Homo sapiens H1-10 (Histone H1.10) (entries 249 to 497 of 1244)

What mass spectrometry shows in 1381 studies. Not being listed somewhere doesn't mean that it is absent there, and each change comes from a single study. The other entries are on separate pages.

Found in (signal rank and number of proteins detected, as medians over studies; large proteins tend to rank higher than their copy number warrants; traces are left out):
* VCaP cells | no. 910 of 6300 (2 studies, 780 to 1000)
* HSC-6 cells | no. 650 of 3200 (1 study)
* IMR-90 cells | no. 990 of 7500 (1 study)
* SK-N-SH cells (Homo sapiens with Japanese encephalitis virus) | no. 650 of 3200 (1 study)
* epidermis | no. 590 of 2600 (1 study)
* RPMI-8226 cells | no. 800 of 4900 (3 studies, 150 to 1000)
* MV4-11 cells | no. 920 of 6300 (6 studies, 320 to 2900)
* NCI-H2030 cells | no. 870 of 5600 (2 studies, 700 to 1000)
* A375R cells | no. 870 of 5600 (1 study)
* DAOY cells | no. 900 of 5900 (2 studies, 240 to 1500)
* prostate | no. 800 of 4700 (2 studies, 680 to 910)
* ascending colon | no. 560 of 2300 (1 study)
* SW480 cells | no. 960 of 6700 (8 studies, middle half 790 to 1300)
* HT-29 cells | no. 1000 of 7100 (6 studies, 250 to 3200)
* thrombus | no. 570 of 2300 (1 study)
* ovarian tumor | no. 1000 of 7300 (3 studies, 780 to 1500)
* HEK293T cells (Homo sapiens with Human immunodeficiency virus 2) | no. 340 of 820 (1 study)
* iPSC-derived microglia | no. 820 of 4800 (4 studies, 390 to 1400)
* oral squamous cell carcinoma tissue | no. 490 of 1700 (1 study)
* activated CD4+ T cells | no. 700 of 3400 (1 study)
* astrocytes (Homo sapiens with Human immunodeficiency virus 1 with Severe acute respiratory syndrome coronavirus 2) | no. 900 of 5600 (1 study)
* KM12C cells | no. 990 of 6800 (1 study)
* pancreatic cancer cells | no. 950 of 6300 (3 studies, 550 to 1500)
* paraganglioma | no. 710 of 3500 (1 study)
* midbrain organoids | no. 800 of 4400 (2 studies, 240 to 1400)
* saliva | no. 420 of 1200 (1 study)
* RS4;11 cells | no. 920 of 5800 (1 study)
* pericytes | no. 980 of 6500 (1 study)
* SW48 cells | no. 710 of 3400 (1 study)
* oral squamous cell carcinoma | no. 830 of 4600 (1 study)
* CD4+ CAR-T cells | no. 880 of 5100 (1 study)
* ALL-SIL cells | no. 710 of 3300 (1 study)
* OMM2.5 cells | no. 720 of 3400 (1 study)
* umbilical cord blood | no. 580 of 2200 (1 study)
* tonsil | no. 740 of 3600 (2 studies, 210 to 1300)
* kidney tubules | no. 870 of 5000 (1 study)
* U937 cells | no. 910 of 5400 (6 studies, 300 to 1900)
* pancreatic islets | no. 800 of 4100 (4 studies, 35 to 1000)
* epidermal keratinocytes | no. 720 of 3400 (2 studies, 410 to 1000)
* HT-1080 cells | no. 850 of 4600 (4 studies, 760 to 1300)
* Calu-3 cells (Homo sapiens with Severe acute respiratory syndrome coronavirus 2) | no. 1100 of 7400 (4 studies, 800 to 1600)
* neural retina | no. 360 of 810 (1 study)
* CuFi-5 cells | no. 760 of 3700 (1 study)
* A549 cells (Homo sapiens with Influenza A virus) | no. 1100 of 7100 (4 studies, 710 to 1400)
* glomerulus | no. 540 of 1800 (5 studies, 300 to 760)
* mammary gland | no. 390 of 950 (1 study)
* gingival crevicular fluid (Homo sapiens with microbial community) | no. 630 of 2500 (1 study)
* thoracic aorta | no. 1000 of 6800 (1 study)
* NT2 cells | no. 990 of 6100 (2 studies, 580 to 1400)
* A375 cells | no. 950 of 5600 (16 studies, middle half 760 to 1400)
* drain fluid | no. 490 of 1500 (1 study)
* LX-2 cells | no. 1100 of 7300 (2 studies, 860 to 1300)
* osteosarcoma cells | no. 1100 of 7100 (1 study)
* HEK293T cells (Homo sapiens with Severe acute respiratory syndrome coronavirus 2) | no. 930 of 5200 (1 study)
* jejunal mucosa | no. 1000 of 6400 (1 study)
* H1975 cells | no. 710 of 3000 (1 study)
* SW620 cells | no. 1100 of 6700 (4 studies, 620 to 2100)
* Ishikawa cells | no. 950 of 5400 (2 studies, 270 to 1600)
* CHME3 cells | no. 800 of 3800 (1 study)
* exocrine pancreas parenchyma | no. 640 of 2500 (1 study)
* peripheral blood leukocytes | no. 830 of 4100 (1 study)
* SK-HEP-1 cells | no. 790 of 3600 (1 study)
* H4 neuroglioma cells | no. 780 of 3500 (1 study)
* testis | no. 1000 of 5700 (1 study)
* SK-N-SH cells (Homo sapiens with West Nile virus) | no. 750 of 3200 (1 study)
* cortical neurons | no. 620 of 2200 (1 study)
* iPSC-derived cardiomyocytes | no. 770 of 3300 (7 studies, 200 to 2100)
* luminal progenitor cells | no. 1000 of 5800 (1 study)
* OPM-2 cells | no. 1200 of 8100 (1 study)
* brain endothelial cells | no. 1200 of 8500 (1 study)
* MOLT-4 cells | no. 1000 of 5600 (2 studies, 790 to 1200)
* OVCAR-8 cells | no. 1100 of 6000 (3 studies, 970 to 2200)
* kidney endothelial cells | no. 1300 of 8500 (1 study)
* astrocytes (Homo sapiens with Severe acute respiratory syndrome coronavirus 2) | no. 1000 of 5600 (1 study)
* skin-derived mast cells | no. 880 of 4100 (1 study)
* HEL92.1.7 cells | no. 1100 of 5800 (1 study)
* LNCaP cells | no. 970 of 5000 (8 studies, middle half 890 to 1400)
* QBI-293 cells | no. 1200 of 7000 (1 study)
* MelJuSo cells | no. 980 of 5000 (2 studies, 880 to 1100)
* Expi293F cells | no. 810 of 3400 (1 study)
* KM12L4a cells | no. 1000 of 5600 (1 study)
* HaCaT cells | no. 700 of 2500 (9 studies, middle half 450 to 900)
* Caco-2 cells | no. 970 of 4900 (6 studies, 500 to 4000)
* SUP-T1 cells | no. 720 of 2700 (2 studies, 420 to 1000)
* HepAD38 cells | no. 920 of 4400 (1 study)
* RKO cells | no. 1000 of 5200 (9 studies, middle half 780 to 1200)
* melanoma | no. 1200 of 7300 (3 studies, 570 to 3400)
* CCRF-CEM cells | no. 850 of 3600 (1 study)
* TIG-3 cells | no. 1200 of 6700 (1 study)
* distal colon | no. 560 of 1600 (1 study)
* iPSC-derived myoblasts | no. 1100 of 5700 (1 study)
* differentiated neural progenitor cells | no. 1100 of 5900 (1 study)
* bone marrow leukemic blasts | no. 660 of 2200 (1 study)
* SKOV3-IP1 cells | no. 1100 of 6300 (1 study)
* head and neck squamous cell carcinoma tumor | no. 1400 of 9200 (1 study)
* pancreatic β-like cell spheroids | no. 690 of 2400 (1 study)
* olfactory bulb | no. 830 of 3300 (1 study)
* iPSC-derived retinal pigment epithelium | no. 1200 of 7600 (1 study)
* lung | no. 800 of 3100 (9 studies, middle half 570 to 970)
* A549-hACE2 cells (Homo sapiens with Severe acute respiratory syndrome coronavirus 2) | no. 1200 of 6700 (1 study)
* K562 cells | no. 1100 of 6200 (18 studies, middle half 910 to 2200)
* Capan-2 cells | no. 1000 of 4900 (1 study)
* liver sinusoidal endothelial cells | no. 1200 of 6800 (1 study)
* skeletal muscle organoids | no. 440 of 920 (1 study)
* LN-18 cells | no. 690 of 2300 (1 study)
* NB4 cells | no. 1000 of 4900 (2 studies)
* A549 cells | no. 1100 of 6200 (31 studies, middle half 730 to 1500)
* proximal colon | no. 580 of 1600 (1 study)
* lung endothelial cells | no. 1400 of 8500 (1 study)
* MDA-MB-231-LM2 cells | no. 1100 of 5600 (1 study)
* pancreatic tumor | no. 1300 of 7600 (3 studies, 430 to 1600)
* SK-OV-3 cells | no. 870 of 3400 (6 studies, 100 to 1200)
* THP-1 cells (Homo sapiens with Semliki Forest virus) | no. 1000 of 4900 (1 study)
* mitral valve | no. 640 of 1900 (2 studies, 380 to 900)
* H9 embryonic stem cells | no. 1000 of 4600 (1 study)
* breast lobules | no. 450 of 900 (1 study)
* induced pluripotent stem cells | no. 1200 of 6700 (19 studies, middle half 900 to 1400)
* osteoblasts | no. 1300 of 7100 (1 study)
* OKF6/TERT1 cells | no. 970 of 4100 (1 study)
* H4 cells | no. 1100 of 5100 (1 study)
* A549-hACE2 cells | no. 1200 of 6700 (1 study)
* NCI-H1975 cells | no. 1100 of 5500 (2 studies, 860 to 1400)
* Caco-2 cells (Homo sapiens with Severe acute respiratory syndrome coronavirus 2) | no. 1100 of 5100 (4 studies, 730 to 3000)
* NCI-H929 cells | no. 1400 of 8500 (1 study)
* HepG2 cells | no. 1200 of 6000 (20 studies, middle half 830 to 1500)
* substantia nigra | no. 1100 of 5200 (1 study)
* SIG-M5 cells | no. 1200 of 5800 (1 study)
* liver endothelial cells | no. 1400 of 8400 (1 study)
* KG-1a cells | no. 1200 of 6000 (1 study)
* PL-21 cells | no. 1200 of 5700 (1 study)
* glioblastoma stem cells | no. 840 of 2900 (2 studies, 680 to 1000)
* JHOC-5 cells | no. 1300 of 6900 (2 studies, 770 to 1800)
* iPSC-derived midbrain dopaminergic neurons | no. 1300 of 6800 (2 studies, 83 to 2500)
* aortic endothelial cells | no. 1200 of 6100 (2 studies, 1100 to 1400)
* terminal ileum | no. 610 of 1500 (1 study)
* craniopharyngioma | no. 940 of 3600 (1 study)
* RMG-1 cells | no. 800 of 2500 (1 study)
* duodenum | no. 580 of 1300 (2 studies, 570 to 590)
* thyroid | no. 700 of 1900 (3 studies, 330 to 1100)
* H1299 cells | no. 1400 of 7300 (3 studies, 640 to 3500)
* enteroids | no. 1300 of 6300 (1 study)
* C-28/I2 cells | no. 990 of 3800 (1 study)
* SCC-25 cells | no. 910 of 3300 (1 study)
* SU-DIPGXIII cells | no. 820 of 2600 (1 study)
* THP-1 cells | no. 1100 of 4800 (16 studies, middle half 810 to 1400)
* MDA-MB-415 cells | no. 1000 of 4000 (1 study)
* EOL-1 cells | no. 1200 of 5900 (1 study)
* MOLT-16 cells | no. 940 of 3400 (1 study)
* A2780 cells | no. 1300 of 6100 (4 studies, 840 to 1900)
* occipital cortex | no. 1000 of 3800 (1 study)
* uterosacral ligament | no. 480 of 870 (1 study)
* LNCaP-abl cells | no. 710 of 1900 (1 study)
* Huh7 cells | no. 1400 of 7200 (11 studies, middle half 1100 to 2200)
* LM3 cells | no. 1200 of 5300 (1 study)
* adrenal gland | no. 1300 of 6300 (3 studies, 790 to 1600)
* GP2d cells | no. 1300 of 6200 (1 study)
* prostate cancer organoids | no. 1400 of 7100 (1 study)
* microglia | no. 1400 of 7200 (1 study)
* jejunal enterocytes | no. 1300 of 6200 (1 study)
* 1BR3-hTERT cells | no. 1400 of 7400 (1 study)
* LP-1 cells | no. 1500 of 8100 (1 study)
* SUM159PT cells | no. 1300 of 5600 (5 studies, 450 to 3000)
* Huh7 cells (Homo sapiens with Severe acute respiratory syndrome coronavirus 2) | no. 1300 of 5900 (2 studies, 1000 to 1600)
* internal thoracic artery endothelial cells | no. 930 of 3000 (1 study)
* intrahepatic cholangiocarcinoma cell lines | no. 870 of 2700 (1 study)
* HGEK-16 gingival keratinocytes (Homo sapiens with Aggregatibacter aphrophilus) | no. 980 of 3300 (1 study)
* umbilical vein endothelial cells | no. 1200 of 5400 (5 studies, 840 to 2400)
* HGEK-16 gingival keratinocytes | no. 940 of 3100 (1 study)
* T47D cells | no. 1200 of 4800 (7 studies, 420 to 2600)
* iPSC-derived cortical neurons | no. 1300 of 5500 (2 studies, 160 to 2400)
* dental pulp | no. 500 of 870 (1 study)
* ACH-3P cells | no. 870 of 2600 (1 study)
* H441 cells | no. 1500 of 7600 (3 studies, 1000 to 2000)
* HSB-2 cells | no. 990 of 3300 (1 study)
* cardiac endothelial cells | no. 1600 of 8400 (1 study)
* SKM-1 cells | no. 1300 of 6000 (1 study)
* spinal cord | no. 500 of 820 (1 study)
* HCT116 cells | no. 1300 of 5400 (31 studies, middle half 1100 to 1500)
* outer annulus fibrosus | no. 670 of 1500 (1 study)
* T24 cells | no. 1300 of 5700 (3 studies, 590 to 2400)
* SNU-423 cells | no. 1400 of 6600 (1 study)
* lentoid bodies | no. 1600 of 8700 (1 study)
* intracellular in epithelial cells (Pseudomonas aeruginosa with Homo sapiens) | no. 1100 of 4200 (1 study)
* SCC61 cells | no. 1000 of 3300 (1 study)
* 1411H cells | no. 800 of 2100 (1 study)
* surgical drain fluid | no. 720 of 1700 (1 study)
* subcutaneous adipose tissue | no. 1100 of 3900 (3 studies, 610 to 1600)
* exocrine pancreas | no. 1300 of 5800 (2 studies, 1300 to 1400)
* HCT-15 cells | no. 1400 of 5900 (2 studies, 1200 to 1500)
* iPSC-derived skeletal muscle cells | no. 600 of 1200 (1 study)
* cancer-associated fibroblasts | no. 1400 of 6700 (2 studies, 870 to 2000)
* small airway | no. 910 of 2600 (1 study)
* iPSC-derived neural stem cells (Homo sapiens with Dengue virus) | no. 690 of 1500 (1 study)
* OCI cells | no. 950 of 2900 (1 study)
* high-grade glioma | no. 1000 of 3500 (2 studies, 930 to 1200)
* mature monocyte-derived dendritic cells | no. 1100 of 3800 (1 study)
* OMM2.3 cells | no. 1000 of 3300 (1 study)
* NB1 cells | no. 1600 of 8300 (2 studies, 490 to 2800)
* HGEK-16 gingival keratinocytes (Homo sapiens with Aggregatibacter actinomycetemcomitans) | no. 1000 of 3300 (1 study)
* hCMEC/D3 cells | no. 1300 of 5500 (2 studies, 1000 to 1600)
* THP-1 macrophages | no. 1100 of 4000 (10 studies, middle half 990 to 1500)
* NT2-D1 cells | no. 1300 of 4800 (1 study)
* intestine | no. 880 of 2400 (2 studies, 390 to 1400)
* MOLM-13 cells | no. 1600 of 7600 (2 studies, 1100 to 2000)
* MIA PaCa-2 cells | no. 1400 of 5600 (10 studies, middle half 1300 to 1700)
* BT-549 cells | no. 1400 of 5900 (4 studies, 1000 to 1900)
* jejunal enteroids | no. 1500 of 6700 (1 study)
* pancreatic ductal adenocarcinoma cells | no. 700 of 1400 (1 study)
* muscle-tendon tissue | no. 1000 of 3000 (1 study)
* trigeminal ganglion | no. 880 of 2300 (1 study)
* frontal cortex | no. 1100 of 3700 (3 studies, 800 to 2100)
* monocyte-derived mature dendritic cells | no. 1200 of 3900 (1 study)
* kidney | no. 1100 of 3400 (4 studies, 720 to 2300)
* cardiac organoids | no. 1300 of 5200 (2 studies, 630 to 2100)
* saliva (microbial community with Homo sapiens) | no. 690 of 1400 (1 study)
* mature monocyte-derived dendritic cells (Homo sapiens with human herpesvirus 1) | no. 1100 of 3800 (1 study)
* monocyte-derived mature dendritic cells (Homo sapiens with Human alphaherpesvirus 1) | no. 1200 of 3900 (1 study)
* LS1034 cells | no. 1700 of 7900 (1 study)
* iPSC-derived astrocytes | no. 1500 of 6800 (4 studies, 680 to 2000)
* blood serum | no. 680 of 1300 (1 study)
* SK-MEL-239 cells | no. 1300 of 4700 (1 study)
* EA.hy926 cells | no. 1700 of 7900 (2 studies, 1600 to 1800)
* VL-17A cells | no. 1500 of 6100 (1 study)
* brain | no. 1300 of 4700 (5 studies, 810 to 2200)
* pancreatic stroma | no. 850 of 2000 (1 study)
* macrophages | no. 1200 of 3900 (1 study)
* sonicate fluid | no. 1000 of 2700 (1 study)
* urinary bladder | no. 1300 of 4600 (1 study)
* Hep3B2.1-7 cells | no. 1600 of 6600 (1 study)
* right atrium | no. 1400 of 5200 (2 studies, 1200 to 1600)
* glioblastoma primary cells | no. 1100 of 3200 (1 study)
* myotubes | no. 970 of 2500 (3 studies, 360 to 1200)
* ARPE-19 cells | no. 1600 of 6600 (2 studies, 1400 to 1700)
* iPSC-derived neural stem cells | no. 750 of 1500 (1 study)
* intervertebral disc (Homo sapiens with Mycobacterium tuberculosis) | no. 720 of 1400 (1 study)
* KARPAS-45 cells | no. 1100 of 3400 (1 study)
* A549 cells (Homo sapiens with Influenza B virus) | no. 1400 of 5300 (1 study)
* colon submucosa/wall | no. 1100 of 3000 (1 study)
* SeAx cells | no. 1200 of 3500 (1 study)
* lymphoma cell lines | no. 1900 of 9100 (1 study)
* 1321N1 cells | no. 2000 of 11000 (1 study)
* kidney cortex | no. 1100 of 3100 (3 studies, 360 to 1300)
* HFFF2 cells | no. 1600 of 6700 (1 study)
* Patu-T cells | no. 1000 of 2800 (1 study)
* blood outgrowth endothelial cells | no. 1800 of 8300 (1 study)
* PLB-985 cells | no. 1500 of 5900 (1 study)
* SK-MEL-28 cells | no. 1700 of 7000 (2 studies, 1000 to 2300)
* ChiPS4 cells | no. 1200 of 3900 (1 study)
* BJ-5ta cells | no. 1600 of 6400 (1 study)